## Homo sapiens Nucleosome-remodeling factor subunit BPTF (BPTF) (entries 1 to 278 of 557)

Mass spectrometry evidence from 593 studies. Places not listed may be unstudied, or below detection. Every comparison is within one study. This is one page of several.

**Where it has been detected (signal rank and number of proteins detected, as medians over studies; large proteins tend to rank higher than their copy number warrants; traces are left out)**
• OCI-Ly1 cells [rank 190 of 7900 (1 study)]
• MEL202 R625G-DEG cells [rank 280 of 7900 (1 study)]
• embryoid bodies [rank 360 of 7200 (1 study)]
• iPSC-derived neuronal cells [rank 380 of 7600 (1 study)]
• NALM-6 cells [rank 450 of 8100 (1 study)]
• D283 Med cells [rank 500 of 9600 (1 study)]
• NCI-H929 cells [rank 480 of 8500 (1 study)]
• LM2 cells [rank 460 of 7400 (1 study)]
• MCF7 and T47D cells [rank 470 of 7400 (1 study)]
• JJN-3 cells [rank 520 of 8400 (1 study)]
• KBM-7 cells [rank 490 of 7500 (1 study)]
• iPSC-derived neural cells [rank 580 of 8300 (1 study)]
• OPM-2 cells [rank 810 of 8100 (1 study)]
• LP-1 cells [rank 810 of 8100 (1 study)]
• stem cell-derived cerebral organoids [rank 680 of 5600 (1 study)]
• ovarian clear cell carcinoma cells [rank 740 of 6100 (1 study)]
• embryonic stem cells [rank 830 of 7100 (6 studies, 260 to 3700)]
• RC-K8 cells [rank 880 of 7800 (1 study)]
• K029A cells [rank 850 of 6600 (1 study)]
• THP-1 macrophages (Homo sapiens with Vaccinia virus) [rank 900 of 7200 (1 study)]
• T-ALL cells [rank 930 of 7500 (1 study)]
• MelJuSo cells [rank 980 of 6700 (1 study)]
• A549 cells (Homo sapiens with Simian adenovirus Y25 with Severe acute respiratory syndrome coronavirus 2) [rank 980 of 6400 (1 study)]
• fibroblasts (Homo sapiens with Murine respirovirus) [rank 1000 of 7300 (1 study)]
• TEX cells [rank 1000 of 6800 (1 study)]
• 1BR3-hTERT cells [rank 1200 of 7400 (1 study)]
• HFFF-TERT fibroblasts (Homo sapiens with Human betaherpesvirus 5) [rank 1100 of 7000 (2 studies, 870 to 1400)]
• Flp-In T-REx 293 cells [rank 1300 of 8300 (1 study)]
• BT-20 cells [rank 1300 of 8100 (1 study)]
• SNU-C5 cells (Homo sapiens with Escherichia coli) [rank 1400 of 9100 (1 study)]
• LS180 cells [rank 1600 of 11000 (1 study)]
• induced pluripotent stem cells [rank 1300 of 7500 (16 studies, middle half 1100 to 2200)]
• OVCAR-8 cells [rank 1200 of 6600 (1 study)]
• HaCaT cells (Homo sapiens with Human alphaherpesvirus 1) [rank 1200 of 5800 (1 study)]
• HT-1080 cells [rank 1500 of 8500 (2 studies, 1300 to 1600)]
• renal proximal tubular epithelial cells [rank 1400 of 7500 (1 study)]
• SNU-C5 cells [rank 1400 of 8000 (1 study)]
• cultured breast cell line [rank 1400 of 6900 (1 study)]
• TIG-3 cells [rank 1400 of 6700 (1 study)]
• N/TERT-1 keratinocytes [rank 1400 of 6900 (1 study)]
• CHP-212 cells [rank 740 of 1900 (1 study)]
• renal proximal tubular epithelial cells (Homo sapiens with BK polyomavirus) [rank 1500 of 7500 (1 study)]
• CHME3 cells [rank 1100 of 3800 (1 study)]
• mammary epithelial and breast cancer cell lines [rank 1100 of 4300 (1 study)]
• ARPE-19 cells [rank 1600 of 8300 (1 study)]
• CD34+ hematopoietic stem/progenitor cells [rank 1500 of 7000 (1 study)]
• fibroblasts (Homo sapiens with Human betaherpesvirus 5) [rank 1500 of 6900 (1 study)]
• 293T cells [rank 1600 of 7600 (1 study)]
• Ishikawa cells [rank 1500 of 6800 (1 study)]
• HLE-B3 cells [rank 1300 of 4600 (1 study)]
• urothelial cells (Homo sapiens with BK polyomavirus) [rank 1600 of 7500 (1 study)]
• SEM cells [rank 1700 of 8100 (1 study)]
• 293T cells (Homo sapiens with Severe acute respiratory syndrome coronavirus 2) [rank 1600 of 7600 (1 study)]
• foreskin fibroblasts [rank 1600 of 7200 (1 study)]
• urothelial cells [rank 1600 of 7500 (1 study)]
• 1321N1 cells [rank 2000 of 11000 (1 study)]
• 451Lu cells [rank 1200 of 4000 (1 study)]
• A549-hACE2 cells (Homo sapiens with Severe acute respiratory syndrome coronavirus 2) [rank 1600 of 6700 (1 study)]
• LGG275 astrocytoma cells [rank 1400 of 5300 (1 study)]
• osteosarcoma cells [rank 1700 of 7100 (1 study)]
• testis [rank 1500 of 5700 (1 study)]
• LNCaP AI cells [rank 1700 of 6700 (1 study)]
• A549-hACE2 cells [rank 1600 of 6700 (1 study)]
• tumor [rank 1600 of 6200 (1 study)]
• SK-BR-3 cells [rank 1500 of 5700 (2 studies, 1300 to 1700)]
• cancer cell lines [rank 1700 of 6900 (2 studies, 790 to 2600)]
• MCF-7 cells [rank 1700 of 6400 (20 studies, middle half 1100 to 2200)]
• Ewing sarcoma cells [rank 1800 of 7300 (1 study)]
• HFFF-TERT fibroblasts [rank 1700 of 6900 (2 studies, 1100 to 2400)]
• HFFF-TERT fibroblasts (Homo sapiens with Vaccinia virus) [rank 1800 of 6900 (2 studies, 1100 to 2400)]
• iPS cells [rank 1300 of 3800 (4 studies, 1100 to 3000)]
• NB1 cells [rank 1900 of 8300 (2 studies, 540 to 3300)]
• KYSE-270 cells [rank 1900 of 8300 (1 study)]
• T2 cells [rank 1500 of 4700 (1 study)]
• Huh7 cells (Homo sapiens with Severe acute respiratory syndrome coronavirus 2) [rank 1900 of 7600 (1 study)]
• HFFF2 cells (Homo sapiens with Human betaherpesvirus 5) [rank 1800 of 6800 (1 study)]
• A549-ACE2 cells (Homo sapiens with Severe acute respiratory syndrome-related coronavirus) [rank 1600 of 5700 (1 study)]
• A549-ACE2 cells [rank 1600 of 5700 (3 studies, 890 to 2700)]
• A549-ACE2 cells (Homo sapiens with Severe acute respiratory syndrome coronavirus 2) [rank 1700 of 5700 (3 studies, 990 to 3000)]
• QBI-293 cells [rank 1800 of 7000 (1 study)]
• VCaP cells [rank 1900 of 7100 (1 study)]
• giant cell tumor of bone cells [rank 1900 of 7000 (1 study)]
• A549 cells (Homo sapiens with Severe acute respiratory syndrome coronavirus 2) [rank 1700 of 6000 (2 studies, 1400 to 2100)]
• mesenchymal stem cells [rank 1900 of 6900 (2 studies, 1400 to 2400)]
• HFFF2 cells [rank 1900 of 6700 (1 study)]
• MDA-MB-231-LM2 cells [rank 1700 of 5600 (1 study)]
• JeKo-1 cells [rank 1700 of 5500 (1 study)]
• prostate tumor orthograft (Homo sapiens with Mus musculus) [rank 1300 of 3100 (1 study)]
• MIA PaCa-2 cells [rank 1900 of 6800 (5 studies, 1000 to 3900)]
• kidney tubular epithelial cells [rank 2300 of 9200 (1 study)]
• Burkitt lymphoma tumor [rank 1600 of 4900 (1 study)]
• KMS-34 cells [rank 1600 of 4700 (1 study)]
• SU.86.86 cells [rank 2100 of 7900 (1 study)]
• bone marrow mesenchymal stem cells [rank 2000 of 7100 (1 study)]
• heart left ventricle [rank 1300 of 3100 (3 studies, 730 to 5500)]
• cervical squamous cell carcinoma cells [rank 1900 of 6300 (1 study)]
• SK-MEL-28 cells [rank 2500 of 11000 (1 study)]
• hESC-derived organoids [rank 2100 of 7200 (1 study)]
• MOLT-4 cells [rank 1800 of 5600 (2 studies, 1500 to 2100)]
• RS4;11 cells [rank 1900 of 5800 (1 study)]
• Huh7 cells (Homo sapiens with MERS coronavirus) [rank 2000 of 6900 (1 study)]
• MAST109 cells [rank 2300 of 8700 (1 study)]
• BT-549 cells [rank 2200 of 7200 (2 studies, 1900 to 2400)]
• HL-60 cells [rank 1900 of 5700 (3 studies, 1200 to 2500)]
• colorectal cancer organoids [rank 2000 of 6300 (2 studies, 2000 to 2100)]
• NCI-H1568 cells [rank 2200 of 7200 (1 study)]
• TT cells [rank 2300 of 8100 (1 study)]
• MDA-MB-231 cells [rank 2100 of 6700 (10 studies, middle half 1900 to 2500)]
• bone marrow plasma cells [rank 2000 of 5900 (1 study)]
• T47D cells [rank 2000 of 5900 (3 studies, 1900 to 4100)]
• iPSC-derived cardiac cells [rank 2200 of 6800 (1 study)]
• HEK293T cells (Homo sapiens with Severe acute respiratory syndrome coronavirus 2) [rank 1900 of 5200 (1 study)]
• pluripotent stem cells [rank 2000 of 5600 (1 study)]
• RKO cells [rank 2100 of 6500 (6 studies, 740 to 3300)]
• OCI-AML3 cells [rank 2100 of 6000 (1 study)]
• iPSC-derived cardioids [rank 1800 of 4600 (1 study)]
• SK-N-BE(2) cells (Homo sapiens with Human alphaherpesvirus 3) [rank 2000 of 5600 (1 study)]
• Mono-Mac-6 cells [rank 2100 of 6000 (1 study)]
• HEK293T cells [rank 2100 of 5800 (31 studies, middle half 1500 to 2800)]
• SH-SY5Y cells [rank 2400 of 7500 (11 studies, middle half 1600 to 3000)]
• MCF7-TR cells [rank 1500 of 3100 (1 study)]
• Panc 10.05 cells [rank 2000 of 5500 (1 study)]
• osteoblasts [rank 2300 of 7100 (1 study)]
• Kasumi-1 cells [rank 2000 of 5000 (2 studies, 1900 to 2000)]
• HFFF-TERT fibroblasts (Homo sapiens with human cytomegalovirus) [rank 2100 of 5800 (1 study)]
• Ewing sarcoma xenograft tumors (Homo sapiens with Mus musculus) [rank 2100 of 5600 (1 study)]
• GP2d cells [rank 2200 of 6200 (1 study)]
• MM6 cells [rank 2100 of 5900 (1 study)]
• KCNR cells [rank 2600 of 8700 (1 study)]
• HCT116 cells [rank 2200 of 6300 (21 studies, middle half 1300 to 3200)]
• naive pluripotent stem cells [rank 1800 of 4300 (1 study)]
• Hep3B2.1-7 cells [rank 2300 of 6600 (1 study)]
• fibroblasts [rank 2500 of 7300 (3 studies, 1100 to 3400)]
• Calu-3 cells [rank 2500 of 7400 (1 study)]
• OCI-AML2 cells [rank 2200 of 6100 (1 study)]
• glioblastoma cells [rank 2400 of 7200 (1 study)]
• cardiac organoids [rank 2300 of 6600 (1 study)]
• T-REx-293 cells [rank 2400 of 7100 (2 studies, 2000 to 2900)]
• SIG-M5 cells [rank 2200 of 5800 (1 study)]
• PC-3 cells [rank 2500 of 7500 (5 studies, 1000 to 4300)]
• MEG-01 cells [rank 2500 of 7400 (1 study)]
• Ramos cells [rank 2200 of 5500 (4 studies, 1900 to 2800)]
• EOL-1 cells [rank 2300 of 5900 (1 study)]
• PSN1 cells [rank 2800 of 8900 (1 study)]
• KM12L4a cells [rank 2300 of 5600 (1 study)]
• Mast97 cells [rank 2800 of 8700 (1 study)]
• PL-21 cells [rank 2300 of 5700 (1 study)]
• iPSC-derived retinal pigment epithelium [rank 2700 of 7600 (1 study)]
• ML-2 cells [rank 2300 of 5800 (1 study)]
• CD4+ T cells [rank 2700 of 7700 (2 studies, 1900 to 3500)]
• SaOS-2 cells [rank 2600 of 7000 (1 study)]
• LS1034 cells [rank 2700 of 7900 (1 study)]
• acute myeloid leukemia cells [rank 2000 of 4300 (1 study)]
• HEK293 cells [rank 2500 of 6800 (37 studies, middle half 1600 to 3200)]
• pluripotent stem cell-derived neurons [rank 2000 of 4100 (1 study)]
• low-grade serous ovarian carcinoma cell lines [rank 2300 of 5500 (1 study)]
• A549 cells [rank 2600 of 7200 (19 studies, middle half 1800 to 3700)]
• COR-L24 cells [rank 2900 of 8500 (1 study)]
• A549 cells (Homo sapiens with Influenza A virus) [rank 2600 of 7100 (4 studies, 820 to 2900)]
• Merkel cell carcinoma xenograft tumor (Homo sapiens with Mus musculus) [rank 3200 of 11000 (1 study)]
• SF188 cells [rank 1600 of 2800 (1 study)]
• SUM159PT cells [rank 2400 of 6000 (4 studies, 1900 to 3800)]
• U2OS cells [rank 2600 of 7000 (10 studies, middle half 1900 to 3600)]
• Huh7 cells [rank 2700 of 7300 (8 studies, middle half 2300 to 3800)]
• brainstem organoids [rank 1700 of 3000 (1 study)]
• PLB-985 cells [rank 2400 of 5900 (1 study)]
• GSC456 glioblastoma stem cells [rank 2600 of 7000 (1 study)]
• lung microvascular endothelial cells [rank 2100 of 4600 (1 study)]
• cultured cancer cells [rank 2900 of 8300 (1 study)]
• SET-2 cells [rank 2400 of 5900 (1 study)]
• MM.1S cells [rank 2400 of 5600 (4 studies, 680 to 3600)]
• breast [rank 2400 of 5900 (1 study)]
• PEO1 cells [rank 2500 of 6300 (1 study)]
• SKM-1 cells [rank 2500 of 6000 (1 study)]
• OCI-AML5 cells [rank 2500 of 5900 (1 study)]
• glioma stem cells [rank 3000 of 8500 (2 studies, 1900 to 4000)]
• A-498 cells [rank 2800 of 7400 (1 study)]
• UT-7 cells [rank 2500 of 5900 (1 study)]
• HEL92.1.7 cells [rank 2500 of 5800 (1 study)]
• A549 cells (Homo sapiens with Human adenovirus C serotype 5) [rank 2400 of 5600 (1 study)]
• H9 embryonic stem cells [rank 2200 of 4600 (1 study)]
• SNU-423 cells [rank 2700 of 6600 (1 study)]
• NB4 cells [rank 2500 of 6000 (1 study)]
• iPSC-derived microglia [rank 2700 of 6700 (2 studies, 1900 to 3500)]
• induced neurons [rank 2900 of 7600 (3 studies, 1500 to 4200)]
• HCCLM3 cells [rank 2500 of 5800 (1 study)]
• mammary xenograft tumor (Homo sapiens with Mus musculus) [rank 3000 of 8100 (1 study)]
• A673 cells [rank 2600 of 5900 (2 studies, 1400 to 3700)]
• MDA-MB-468 cells [rank 2700 of 6700 (3 studies, 2200 to 4000)]
• KG-1a cells [rank 2600 of 6000 (1 study)]
• THP-1 cells [rank 2600 of 6100 (8 studies, middle half 1800 to 3000)]
• SeAx cells [rank 2000 of 3500 (1 study)]
• skeletal muscle fibers [rank 1700 of 2400 (1 study)]
• DAOY cells [rank 2800 of 7000 (1 study)]
• peripheral blood mononuclear cells [rank 2600 of 5900 (3 studies, 2200 to 3200)]
• gastric cancer cell lines [rank 2900 of 7500 (1 study)]
• fibroblasts (Homo sapiens with human cytomegalovirus) [rank 2800 of 6600 (1 study)]
• OVCAR-3 cells [rank 3200 of 8700 (2 studies, 2500 to 3800)]
• HPAC cells [rank 2700 of 6100 (1 study)]
• Caco-2 cells (Homo sapiens with Severe acute respiratory syndrome coronavirus 2) [rank 2500 of 5200 (3 studies, 2400 to 2500)]
• SW480 and SW620 cells [rank 2100 of 3700 (1 study)]
• Jurkat cells [rank 2800 of 6500 (11 studies, middle half 1900 to 3300)]
• pancreatic neuroendocrine neoplasm [rank 2900 of 7000 (1 study)]
• SK-N-BE(2) cells [rank 2800 of 6600 (2 studies, 1700 to 4000)]
• HD-MB03 cells [rank 2300 of 4300 (2 studies, 2000 to 2500)]
• SW1990 cells [rank 2900 of 7000 (1 study)]
• U-937 cells [rank 2800 of 6400 (3 studies, 770 to 3600)]
• SK-MEL-2 cells [rank 2800 of 6600 (1 study)]
• HT-29 cells [rank 3000 of 7500 (5 studies, 440 to 4500)]
• LS174T cells [rank 2700 of 6000 (1 study)]
• HaCaT cells [rank 3200 of 8400 (3 studies, 1300 to 4300)]
• KM12 cells [rank 2900 of 6700 (1 study)]
• trophectoderm-like cells [rank 3300 of 8600 (1 study)]
• Caco-2 cells [rank 2900 of 6800 (3 studies, 2500 to 4500)]
• neural progenitor cells [rank 3000 of 7300 (3 studies, 1300 to 3200)]
• HAP1 cells [rank 3000 of 7100 (11 studies, middle half 1400 to 3300)]
• SD-1 cells [rank 2700 of 5700 (1 study)]
• medulloblastoma [rank 3100 of 7700 (2 studies, 2700 to 3500)]
• T24 cells [rank 3100 of 7700 (2 studies, 2200 to 4100)]
• Huh7 xenograft tumor (Homo sapiens with Mus musculus) [rank 2400 of 4400 (1 study)]
• OE33 cells [rank 2600 of 5500 (1 study)]
• pancreatic cancer cells [rank 2800 of 6300 (3 studies, 1100 to 3600)]
• MD55A3 cells [rank 3200 of 7700 (1 study)]
• NCI-H660 cells [rank 3500 of 9500 (1 study)]
• hTERT RPE-1 cells [rank 3200 of 7800 (2 studies, 1600 to 4800)]
• ME-1 cells [rank 2800 of 5800 (1 study)]
• KG-1 cells [rank 2800 of 6000 (1 study)]
• HMC3 cells [rank 3300 of 8100 (2 studies, 3200 to 3400)]
• colon cancer cells [rank 2900 of 6100 (1 study)]
• HepG2 cells [rank 3000 of 6700 (17 studies, middle half 2400 to 3400)]
• AML cells [rank 2800 of 5700 (3 studies, 1300 to 3200)]
• Hs 578T cells [rank 2800 of 5600 (2 studies, 2400 to 3200)]
• Calu-3 cells (Homo sapiens with Severe acute respiratory syndrome coronavirus 2) [rank 3200 of 7400 (2 studies, 2700 to 3700)]
• A549 cells (Homo sapiens with Influenza B virus) [rank 2700 of 5300 (1 study)]
• OV231 cells [rank 3200 of 7200 (1 study)]
• BE(2)-C cells [rank 3200 of 7400 (1 study)]
• iPSC-derived cardiomyocytes [rank 3000 of 6200 (3 studies, 2200 to 3800)]
• blood neutrophils [rank 2700 of 5000 (1 study)]
• naive T cells [rank 2800 of 5400 (1 study)]
• A375R cells [rank 2900 of 5600 (1 study)]
• proximal tubular epithelial cells [rank 3100 of 6400 (1 study)]
• thymus [rank 2100 of 3100 (1 study)]
• synovial membrane [rank 3200 of 7000 (1 study)]
• RD cells [rank 3400 of 7700 (2 studies, 3100 to 3700)]
• lentoid bodies [rank 3600 of 8700 (1 study)]
• esophagus [rank 2500 of 3900 (2 studies, 1200 to 3700)]
• lung [rank 3900 of 9800 (2 studies, 3200 to 4600)]
• iPSC-derived cardiomyocyte differentiation culture [rank 2600 of 4400 (1 study)]
• T cells [rank 2900 of 5400 (1 study)]
• medulloblastoma tumor [rank 3600 of 8300 (1 study)]
• MOLM-13 cells [rank 3400 of 7600 (2 studies, 3000 to 3900)]
• HEK293 Flp-In cells [rank 3600 of 8400 (1 study)]
• SK-N-SH cells (Homo sapiens with Severe acute respiratory syndrome coronavirus 2) [rank 2700 of 4600 (1 study)]
• iPSC-derived neurons [rank 3300 of 6900 (5 studies, 2000 to 4100)]
• kidney organoids [rank 2500 of 3800 (2 studies, 2400 to 2600)]
• neural stem cells [rank 3700 of 8400 (2 studies, 2500 to 4800)]
• K562 cells [rank 3400 of 7000 (15 studies, middle half 2700 to 4100)]
• ChiPS4 cells [rank 2500 of 3900 (1 study)]
• skin tumor [rank 3300 of 6500 (1 study)]
• MKL-1 cells (Homo sapiens with Merkel cell polyomavirus) [rank 2500 of 3900 (1 study)]
• peripheral blood leukemia cells [rank 3100 of 5600 (3 studies, 2900 to 3500)]
• SW480 cells [rank 3400 of 6900 (7 studies, 850 to 5100)]
• cerebral organoids [rank 3200 of 6100 (6 studies, 1800 to 3600)]
• melanoma cells [rank 3500 of 7400 (1 study)]
• ovarian tumor [rank 3700 of 8100 (2 studies, 3000 to 4400)]
• iPSC-derived astrocytes (Homo sapiens with JC polyomavirus) [rank 3600 of 7600 (1 study)]
• hepatocytes [rank 3000 of 5200 (1 study)]
• 22Rv1 cells [rank 3000 of 5100 (3 studies, 400 to 3300)]
• HBEC3-KT cells [rank 2900 of 4600 (1 study)]
• EA.hy926 cells [rank 3700 of 7900 (2 studies, 3400 to 4000)]
• neurons [rank 3200 of 5800 (1 study)]
• Flp-In 293 cells [rank 3700 of 7700 (1 study)]
• Huh7 cells (Homo sapiens with SARS coronavirus) [rank 3400 of 6500 (1 study)]
• skin-derived mast cells [rank 2700 of 4100 (1 study)]
• NT2-D1 cells [rank 3000 of 4800 (1 study)]
• OV81.2 cells [rank 3600 of 7200 (1 study)]
• BT-474 cells [rank 3300 of 6100 (3 studies, 2200 to 3700)]
• double-positive cells [rank 3200 of 5800 (1 study)]